== Lipids of wild-type human HEK293T cells detected in positive ion mode ==

Lipids were extracted with methanol and chloroform from whole wild-type HEK293T cells, a human embryonic kidney line, grown in DMEM with fetal bovine serum. They were then measured by reversed-phase LC-MS/MS in positive ion mode. The cells serve as controls for knockouts of UBXD8, an ER-anchored adaptor of the p97 ATPase that affects lipid saturation and ER-mitochondria contacts. Lipids are named by class and the total carbons and double bonds of their fatty acyl chains, so individual chain compositions are not resolved.

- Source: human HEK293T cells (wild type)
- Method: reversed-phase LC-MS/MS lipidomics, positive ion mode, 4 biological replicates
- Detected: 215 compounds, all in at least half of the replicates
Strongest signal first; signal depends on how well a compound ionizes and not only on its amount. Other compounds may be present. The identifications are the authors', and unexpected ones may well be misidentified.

Metabolite	Seen in
PC 34:1	4/4
TG 52:2	3/4
PC 36:2	4/4
TG 50:1	3/4
PC 36:1	4/4
PC 32:0	3/4
TG 50:2	3/4
TG 48:1	3/4
CE 18:1	4/4
TG 54:3	3/4
TG 52:1	3/4
TG 54:2	3/4
PC 34:2	4/4
PC 34:0	4/4
PC 32:1	3/4
TG 52:3	3/4
TG 48:0	3/4
PC 30:0	3/4
PE 36:1	4/4
DG 34:1	3/4
PC 38:2	4/4
DG 32:0	3/4
PE 34:1	4/4
DG 34:0	3/4
TG 46:0	3/4
TG 50:0	3/4
PC 36:3	4/4
DG 38:4	3/4
TG 48:2	3/4
PE 36:2	4/4
TG 46:1	3/4
PE 38:4	4/4
TG 56:3	3/4
CE 20:4	4/4
CE 18:2	4/4
PC 38:4	4/4
DG 36:2	3/4
DG 36:1	3/4
PE O-36:2	4/4
TG 54:1	3/4
PC 38:3	4/4
PE O-38:5	4/4
TG 56:2	3/4
LPC 18:1	4/4
CE 16:1	4/4
DG 32:1	3/4
DG 34:2	3/4
TG 50:3	3/4
TG 54:4	3/4
CE 20:1	4/4
PC 38:1	4/4
CE 16:0	4/4
PE O-36:3	4/4
PE O-36:5	4/4
TG 52:0	3/4
DG 30:0	3/4
TG 44:0	3/4
PC 40:5	4/4
TG 58:2	3/4
CE 24:1	4/4
LPC 16:0	4/4
DG 36:0	2/4
PE O-38:6	4/4
PC 38:5	3/4
CE 22:6	4/4
PC 32:2	4/4
DG 38:3	3/4
PE 40:6	4/4
TG 56:1	3/4
TG 58:3	3/4
PC 40:4	4/4
TG 60:2	3/4
DG 38:5	3/4
PC 40:2	4/4
TG 54:0	3/4
PE 40:4	4/4
PE O-38:2	4/4
CE 26:1	4/4
PE 38:2	4/4
CE 18:0	2/4
TG 58:1	3/4
PE 38:3	4/4
PE 32:1	3/4
CE 22:1	4/4
TG 56:4	2/4
PC 38:6	3/4
TG 60:3	2/4
PC 28:0	4/4
PC 40:7	4/4
CE 20:3	4/4
TG 52:4	3/4
DG 38:2	3/4
PE O-40:6	4/4
PC 40:1	4/4
PC 30:1	3/4
LPE 18:1	4/4
PE 40:5	3/4
PE 32:0	3/4
PE 38:5	4/4
CE 20:2	4/4
PC 40:6	3/4
PE 36:4	4/4
PI 38:4	4/4
CE 28:1	4/4
TG 62:2	3/4
TG 60:1	2/4
PC 42:2	4/4
PC 36:4	2/4
PC 40:3	4/4
PC 42:1	4/4
PI 36:1	4/4
PE O-40:5	4/4
TG 46:2	3/4
LPE 20:1	3/4
TG 44:1	3/4
PE 42:1	4/4
DG 36:4	2/4
PE O-38:4	3/4
PC 34:3	4/4
LPE 22:4	3/4
PE 40:1	4/4
DG 40:4	3/4
TG 66:2	2/4
PE 36:3	4/4
TG 64:2	3/4
CE 18:3	4/4
LPC 20:1	4/4
CE 26:0	4/4
CE 24:0	2/4
PE 34:2	3/4
TG 56:0	3/4
TG 62:3	2/4
LPC 18:0	3/4
CE 20:5	4/4
DG 40:0	2/4
TG 56:6	2/4
TG 62:1	2/4
PC 50:2	4/4
PC 44:1	4/4
PI 34:1	4/4
TG 66:3	2/4
TG 48:3	2/4
PC 44:2	4/4
TG 68:3	2/4
DG 38:1	2/4
TG 42:0	3/4
DG 40:1	3/4
TG 64:3	2/4
PC 48:2	4/4
PC 40:0	4/4
CE 14:0	2/4
DG 36:3	2/4
TG 58:0	2/4
TG 64:1	2/4
TG 68:2	2/4
PC 36:5	3/4
CE 22:4	3/4
LPE 20:4	3/4
PE 42:2	4/4
DG 46:1	3/4
LPE 22:5	3/4
PC 48:1	3/4
PC 46:1	4/4
PI 38:3	4/4
PE 38:6	4/4
PC 46:2	4/4
LPC 16:1	3/4
PC 42:0	4/4
DG 42:1	3/4
CE 22:0	2/4
CE 28:0	2/4
DG 40:2	2/4
PE 44:4	4/4
DG 42:2	3/4
PE 30:0	3/4
LPE 22:6	3/4
PC 52:6	4/4
TG 70:2	2/4
LPE 22:3	3/4
TG 70:3	2/4
PE 40:2	2/4
PI 38:2	4/4
LPC 22:4	3/4
PI 36:2	3/4
TG 66:1	2/4
PE O-34:1	3/4
CE 30:0	2/4
DG 42:0	2/4
CE 22:3	3/4
LPC 20:3	3/4
LPC 20:4	3/4
LPE 16:0	3/4
PE 38:1	2/4
LPE 22:1	3/4
PC 50:3	3/4
PG 36:1	3/4
PG 32:0	3/4
LPE 24:5	3/4
LPE 20:3	3/4
LPE 22:2	3/4
LPE 18:0	3/4
LPE 24:4	3/4
LPC 22:5	3/4
PC 38:0	2/4
LPE 20:2	3/4
PC 52:7	3/4
PI 40:4	3/4
PC 54:6	3/4
PE 42:4	2/4
LPE 16:1	3/4
PE 46:6	3/4
PE 44:5	2/4
PC 52:2	2/4
PG 36:2	3/4
LPE 24:0	3/4

Phosphatidylcholines and triacylglycerols dominate the top, led by PC 34:1, PC 36:2 and TG 52:2. Saturated and monounsaturated species of both classes are prominent, together with cholesteryl oleate (CE 18:1) and several diacylglycerols. Some storage lipids may partly reflect fatty acids taken up from the serum in the medium.